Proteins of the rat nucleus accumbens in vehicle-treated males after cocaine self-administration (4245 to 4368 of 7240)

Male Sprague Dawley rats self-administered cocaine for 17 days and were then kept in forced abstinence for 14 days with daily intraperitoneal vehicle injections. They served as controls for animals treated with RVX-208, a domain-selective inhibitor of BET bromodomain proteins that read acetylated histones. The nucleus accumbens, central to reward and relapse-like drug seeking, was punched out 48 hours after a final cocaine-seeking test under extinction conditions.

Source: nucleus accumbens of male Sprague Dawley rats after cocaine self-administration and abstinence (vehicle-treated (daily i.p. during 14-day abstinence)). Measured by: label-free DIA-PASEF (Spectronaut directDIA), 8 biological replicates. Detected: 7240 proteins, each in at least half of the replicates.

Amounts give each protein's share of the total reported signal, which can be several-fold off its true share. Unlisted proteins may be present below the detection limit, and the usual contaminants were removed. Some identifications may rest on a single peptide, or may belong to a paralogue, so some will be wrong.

{"Gene": "Lrrc73", "Description": "Leucine-rich repeat-containing protein 73", "Share (ppm)": 37, "Detected in": "8/8"}
{"Gene": "Cdh19", "Description": "Cadherin 19", "Share (ppm)": 37, "Detected in": "8/8"}
{"Gene": "Mrps2", "Description": "Mitochondrial ribosomal protein S2", "Share (ppm)": 37, "Detected in": "8/8"}
{"Gene": "Snx9", "Description": "Sorting nexin", "Share (ppm)": 37, "Detected in": "8/8"}
{"Gene": "Rnf141", "Description": "RING finger protein 141", "Share (ppm)": 37, "Detected in": "8/8"}
{"Gene": "Lsm5", "Description": "U6 snRNA-associated Sm-like protein LSm5", "Share (ppm)": 37, "Detected in": "8/8"}
{"Gene": "Smarca4", "Description": "SWI/SNF-related matrix-associated actin-dependent regulator of chromatin subfamily A member 4", "Share (ppm)": 37, "Detected in": "8/8"}
{"Gene": "C9orf72", "Description": "Guanine nucleotide exchange factor C9orf72 homolog", "Share (ppm)": 37, "Detected in": "8/8"}
{"Gene": "Pir", "Description": "Pirin", "Share (ppm)": 37, "Detected in": "8/8"}
{"Gene": "Sntb2", "Description": "Syntrophin, beta 2", "Share (ppm)": 37, "Detected in": "8/8"}
{"Gene": "Papss1", "Description": "3'-phosphoadenosine 5'-phosphosulfate synthase 1", "Share (ppm)": 37, "Detected in": "8/8"}
{"Gene": "Inpp5j", "Description": "Phosphatidylinositol 4,5-bisphosphate 5-phosphatase A", "Share (ppm)": 37, "Detected in": "8/8"}
{"Gene": "Wdr54", "Description": "WD repeat domain 54", "Share (ppm)": 37, "Detected in": "8/8"}
{"Gene": "Dcps", "Description": "m7GpppX diphosphatase", "Share (ppm)": 37, "Detected in": "8/8"}
{"Gene": "Mgrn1", "Description": "E3 ubiquitin-protein ligase MGRN1", "Share (ppm)": 37, "Detected in": "8/8"}
{"Gene": "Cpt2", "Description": "Carnitine O-palmitoyltransferase 2, mitochondrial", "Share (ppm)": 37, "Detected in": "8/8"}
{"Gene": "Acp1l1", "Description": "Low molecular weight phosphotyrosine protein phosphatase", "Share (ppm)": 37, "Detected in": "8/8"}
{"Gene": "Samd14", "Description": "Sterile alpha motif domain-containing protein 14", "Share (ppm)": 37, "Detected in": "8/8"}
{"Gene": "Nova2", "Description": "NOVA alternative splicing regulator 2", "Share (ppm)": 37, "Detected in": "8/8"}
{"Gene": "Svil", "Description": "Supervillin", "Share (ppm)": 37, "Detected in": "8/8"}
{"Gene": "Ggct", "Description": "Gamma-glutamyl cyclotransferase", "Share (ppm)": 37, "Detected in": "8/8"}
{"Gene": "Aimp2", "Description": "Aminoacyl tRNA synthase complex-interacting multifunctional protein 2", "Share (ppm)": 37, "Detected in": "8/8"}
{"Gene": "Amz2", "Description": "Archaemetzincin-2", "Share (ppm)": 37, "Detected in": "8/8"}
{"Gene": "Chchd10", "Description": "Coiled-coil-helix-coiled-coil-helix domain containing 10", "Share (ppm)": 37, "Detected in": "8/8"}
{"Gene": "Wbp11", "Description": "WW domain-binding protein 11", "Share (ppm)": 37, "Detected in": "8/8"}
{"Gene": "Prpf39", "Description": "Pre-mRNA processing factor 39", "Share (ppm)": 37, "Detected in": "8/8"}
{"Gene": "Dmap1", "Description": "DNA methyltransferase 1-associated protein 1", "Share (ppm)": 37, "Detected in": "8/8"}
{"Gene": "Arih2", "Description": "RBR-type E3 ubiquitin transferase", "Share (ppm)": 37, "Detected in": "8/8"}
{"Gene": "Ppp1r16a", "Description": "Protein phosphatase 1, regulatory subunit 16A", "Share (ppm)": 37, "Detected in": "8/8"}
{"Gene": "Stat5b", "Description": "Signal transducer and activator of transcription", "Share (ppm)": 37, "Detected in": "8/8"}
{"Gene": "Xrn2", "Description": "5'-3' exoribonuclease", "Share (ppm)": 37, "Detected in": "8/8"}
{"Gene": "Hdac2", "Description": "Histone deacetylase 2", "Share (ppm)": 37, "Detected in": "8/8"}
{"Gene": "Npr1", "Description": "Atrial natriuretic peptide receptor 1", "Share (ppm)": 37, "Detected in": "6/8"}
{"Gene": "Psmg3", "Description": "Proteasome assembly chaperone 3", "Share (ppm)": 37, "Detected in": "8/8"}
{"Gene": "Poglut3", "Description": "Protein O-glucosyltransferase 3", "Share (ppm)": 37, "Detected in": "8/8"}
{"Gene": "Camsap2", "Description": "Calmodulin-regulated spectrin-associated protein 2", "Share (ppm)": 37, "Detected in": "8/8"}
{"Gene": "Araf", "Description": "Serine/threonine-protein kinase A-Raf", "Share (ppm)": 37, "Detected in": "8/8"}
{"Gene": "Osbpl9", "Description": "Oxysterol-binding protein", "Share (ppm)": 37, "Detected in": "8/8"}
{"Gene": "Ivns1abp", "Description": "Influenza virus NS1A binding protein", "Share (ppm)": 37, "Detected in": "8/8"}
{"Gene": "Hexim1", "Description": "Protein HEXIM1", "Share (ppm)": 37, "Detected in": "8/8"}
{"Gene": "Rbm22", "Description": "Pre-mRNA-splicing factor RBM22", "Share (ppm)": 37, "Detected in": "8/8"}
{"Gene": "Rcan3", "Description": "RCAN family member 3", "Share (ppm)": 37, "Detected in": "8/8"}
{"Gene": "Col18a1", "Description": "Collagen type XVIII alpha 1 chain", "Share (ppm)": 37, "Detected in": "8/8"}
{"Gene": "Cnnm2", "Description": "Metal transporter CNNM2", "Share (ppm)": 37, "Detected in": "8/8"}
{"Gene": "Agtr1", "Description": "Type-1 angiotensin II receptor A", "Share (ppm)": 37, "Detected in": "8/8"}
{"Gene": "Sdk2", "Description": "Sidekick cell adhesion molecule 2", "Share (ppm)": 37, "Detected in": "8/8"}
{"Gene": "Ttc39b", "Description": "Tetratricopeptide repeat protein 39B", "Share (ppm)": 37, "Detected in": "8/8"}
{"Gene": "Hacl1", "Description": "2-hydroxyacyl-CoA lyase 1", "Share (ppm)": 37, "Detected in": "8/8"}
{"Gene": "Arih1", "Description": "RBR-type E3 ubiquitin transferase", "Share (ppm)": 37, "Detected in": "8/8"}
{"Gene": "Ppial4g", "Description": "Peptidyl-prolyl cis-trans isomerase", "Share (ppm)": 37, "Detected in": "8/8"}
{"Gene": "Asph", "Description": "Aspartate-beta-hydroxylase", "Share (ppm)": 37, "Detected in": "8/8"}
{"Gene": "Gorasp2", "Description": "Golgi reassembly stacking protein 2", "Share (ppm)": 37, "Detected in": "8/8"}
{"Gene": "Slc13a5", "Description": "Na(+)/citrate cotransporter", "Share (ppm)": 37, "Detected in": "8/8"}
{"Gene": "H1-1", "Description": "Histone H1.1", "Share (ppm)": 37, "Detected in": "8/8"}
{"Gene": "Ephb3", "Description": "Ephrin type-B receptor 3", "Share (ppm)": 37, "Detected in": "8/8"}
{"Gene": "Katnb1", "Description": "Katanin p80 WD40 repeat-containing subunit B1", "Share (ppm)": 36, "Detected in": "8/8"}
{"Gene": "Rrm1", "Description": "Ribonucleoside-diphosphate reductase", "Share (ppm)": 36, "Detected in": "8/8"}
{"Gene": "Tdrp", "Description": "Testis development-related protein", "Share (ppm)": 36, "Detected in": "8/8"}
{"Gene": "Wdr82", "Description": "WD repeat domain 82", "Share (ppm)": 36, "Detected in": "8/8"}
{"Gene": "Aamdc", "Description": "Adipogenesis associated, Mth938 domain containing", "Share (ppm)": 36, "Detected in": "8/8"}
{"Gene": "D430041D05Rikl", "Description": "RIKEN cDNA D430041D05 gene", "Share (ppm)": 36, "Detected in": "8/8"}
{"Gene": "Meaf6", "Description": "Chromatin modification-related protein MEAF6", "Share (ppm)": 36, "Detected in": "8/8"}
{"Gene": "Aifm3", "Description": "Apoptosis inducing factor, mitochondria associated 3", "Share (ppm)": 36, "Detected in": "8/8"}
{"Gene": "Ppp6r3", "Description": "Protein phosphatase 6, regulatory subunit 3", "Share (ppm)": 36, "Detected in": "8/8"}
{"Gene": "Dnajc19", "Description": "Mitochondrial import inner membrane translocase subunit TIM14", "Share (ppm)": 36, "Detected in": "8/8"}
{"Gene": "Ttc33", "Description": "Tetratricopeptide repeat domain 33", "Share (ppm)": 36, "Detected in": "8/8"}
{"Gene": "Ssrp1", "Description": "FACT complex subunit SSRP1", "Share (ppm)": 36, "Detected in": "8/8"}
{"Gene": "Eno1l1", "Description": "Alpha-enolase pseudogene", "Share (ppm)": 36, "Detected in": "8/8"}
{"Gene": "Wipf2", "Description": "WAS/WASL interacting protein family, member 2", "Share (ppm)": 36, "Detected in": "8/8"}
{"Gene": "Cdh6", "Description": "Cadherin-6", "Share (ppm)": 36, "Detected in": "8/8"}
{"Gene": "C4", "Description": "Complement C4", "Share (ppm)": 36, "Detected in": "8/8"}
{"Gene": "Itih5", "Description": "Inter-alpha-trypsin inhibitor heavy chain 5", "Share (ppm)": 36, "Detected in": "8/8"}
{"Gene": "Mlst8", "Description": "Target of rapamycin complex subunit LST8", "Share (ppm)": 36, "Detected in": "8/8"}
{"Gene": "Efnb2", "Description": "Ephrin B2", "Share (ppm)": 36, "Detected in": "8/8"}
{"Gene": "Hsd17b8", "Description": "(3R)-3-hydroxyacyl-CoA dehydrogenase", "Share (ppm)": 36, "Detected in": "8/8"}
{"Gene": "Htatsf1", "Description": "HIV-1 Tat specific factor 1", "Share (ppm)": 36, "Detected in": "8/8"}
{"Gene": "Fam120b", "Description": "Family with sequence similarity 120B", "Share (ppm)": 36, "Detected in": "8/8"}
{"Gene": "Tspan8", "Description": "Tetraspanin", "Share (ppm)": 36, "Detected in": "8/8"}
{"Gene": "Suds3", "Description": "SDS3 homolog, SIN3A corepressor complex component", "Share (ppm)": 36, "Detected in": "8/8"}
{"Gene": "Prkcd", "Description": "Protein kinase C delta type", "Share (ppm)": 36, "Detected in": "8/8"}
{"Gene": "Srsf11", "Description": "Serine and arginine rich splicing factor 11", "Share (ppm)": 36, "Detected in": "8/8"}
{"Gene": "Gstt2", "Description": "Glutathione S-transferase theta-2", "Share (ppm)": 36, "Detected in": "8/8"}
{"Gene": "Tdrd7", "Description": "Tudor domain-containing protein 7", "Share (ppm)": 36, "Detected in": "8/8"}
{"Gene": "Pikfyve", "Description": "1-phosphatidylinositol-3-phosphate 5-kinase", "Share (ppm)": 36, "Detected in": "8/8"}
{"Gene": "Prpf6", "Description": "Pre-mRNA-processing factor 6", "Share (ppm)": 36, "Detected in": "8/8"}
{"Gene": "Meis2", "Description": "Meis homeobox 2", "Share (ppm)": 36, "Detected in": "8/8"}
{"Gene": "Atg7", "Description": "Ubiquitin-like modifier-activating enzyme ATG7", "Share (ppm)": 36, "Detected in": "8/8"}
{"Gene": "Acaca", "Description": "Acetyl-CoA carboxylase 1", "Share (ppm)": 36, "Detected in": "8/8"}
{"Gene": "Snx7", "Description": "Sorting nexin 7", "Share (ppm)": 36, "Detected in": "8/8"}
{"Gene": "Pde12", "Description": "2',5'-phosphodiesterase 12", "Share (ppm)": 36, "Detected in": "8/8"}
{"Gene": "Rap1b", "Description": "Ras-related protein Rap-1b", "Share (ppm)": 36, "Detected in": "8/8"}
{"Gene": "Man2c1", "Description": "alpha-mannosidase", "Share (ppm)": 36, "Detected in": "8/8"}
{"Gene": "Tfb1m", "Description": "Dimethyladenosine transferase 1, mitochondrial", "Share (ppm)": 36, "Detected in": "8/8"}
{"Gene": "Pkn1", "Description": "Serine/threonine-protein kinase N1", "Share (ppm)": 36, "Detected in": "8/8"}
{"Gene": "Ilk", "Description": "Scaffold protein ILK", "Share (ppm)": 36, "Detected in": "8/8"}
{"Gene": "Surf1", "Description": "Surfeit locus protein 1", "Share (ppm)": 36, "Detected in": "8/8"}
{"Gene": "Lyrm9", "Description": "LYR motif-containing protein 9", "Share (ppm)": 36, "Detected in": "8/8"}
{"Gene": "Naa25", "Description": "N(alpha)-acetyltransferase 25, NatB auxiliary subunit", "Share (ppm)": 36, "Detected in": "8/8"}
{"Gene": "Olfm2", "Description": "Noelin-2", "Share (ppm)": 36, "Detected in": "8/8"}
{"Gene": "Mrpl28", "Description": "Large ribosomal subunit protein bL28m", "Share (ppm)": 36, "Detected in": "8/8"}
{"Gene": "Rtca", "Description": "RNA 3'-terminal phosphate cyclase", "Share (ppm)": 36, "Detected in": "8/8"}
{"Gene": "Eif4e2", "Description": "Cholinergic receptor nicotinic gamma subunit", "Share (ppm)": 36, "Detected in": "8/8"}
{"Gene": "Renbp", "Description": "N-acylglucosamine 2-epimerase", "Share (ppm)": 36, "Detected in": "8/8"}
{"Gene": "Gtpbp3", "Description": "5-taurinomethyluridine-[tRNA] synthase subunit GTPB3, mitochondrial", "Share (ppm)": 36, "Detected in": "8/8"}
{"Gene": "Lbh", "Description": "Protein LBH", "Share (ppm)": 36, "Detected in": "8/8"}
{"Gene": "Tmub1", "Description": "Transmembrane and ubiquitin-like domain-containing protein 1", "Share (ppm)": 36, "Detected in": "8/8"}
{"Gene": "Rnf31", "Description": "RBR-type E3 ubiquitin transferase", "Share (ppm)": 36, "Detected in": "8/8"}
{"Gene": "Rab9a", "Description": "Ras-related protein Rab-9A", "Share (ppm)": 36, "Detected in": "8/8"}
{"Gene": "Gcc2", "Description": "GRIP and coiled-coil domain-containing protein 2", "Share (ppm)": 36, "Detected in": "8/8"}
{"Gene": "Fdft1", "Description": "Squalene synthase", "Share (ppm)": 36, "Detected in": "8/8"}
{"Gene": "Pts", "Description": "6-pyruvoyl tetrahydrobiopterin synthase", "Share (ppm)": 36, "Detected in": "8/8"}
{"Gene": "Spire1", "Description": "Spire-type actin nucleation factor 1", "Share (ppm)": 36, "Detected in": "8/8"}
{"Gene": "Dnajc3", "Description": "DnaJ homolog subfamily C member 3", "Share (ppm)": 36, "Detected in": "8/8"}
{"Gene": "Adcy1", "Description": "Adenylate cyclase type 1", "Share (ppm)": 36, "Detected in": "8/8"}
{"Gene": "Eif3b", "Description": "Eukaryotic translation initiation factor 3 subunit B", "Share (ppm)": 36, "Detected in": "8/8"}
{"Gene": "Adhfe1", "Description": "Hydroxyacid-oxoacid transhydrogenase, mitochondrial", "Share (ppm)": 36, "Detected in": "8/8"}
{"Gene": "Ubcl1", "Description": "Similar to polyubiquitin", "Share (ppm)": 36, "Detected in": "8/8"}
{"Gene": "Pik3cb", "Description": "phosphatidylinositol-4,5-bisphosphate 3-kinase", "Share (ppm)": 36, "Detected in": "8/8"}
{"Gene": "LOC103692025", "Description": "Uncharacterized LOC103692025", "Share (ppm)": 35, "Detected in": "8/8"}
{"Gene": "Lmbrd1", "Description": "Lysosomal cobalamin transport escort protein LMBD1", "Share (ppm)": 35, "Detected in": "8/8"}
{"Gene": "Pld2", "Description": "Phospholipase D2", "Share (ppm)": 35, "Detected in": "8/8"}
{"Gene": "Mrpl40", "Description": "Large ribosomal subunit protein mL40", "Share (ppm)": 35, "Detected in": "8/8"}
{"Gene": "Wipi1", "Description": "WD repeat domain, phosphoinositide interacting 1", "Share (ppm)": 35, "Detected in": "8/8"}
{"Gene": "Cuta", "Description": "Protein CutA", "Share (ppm)": 35, "Detected in": "8/8"}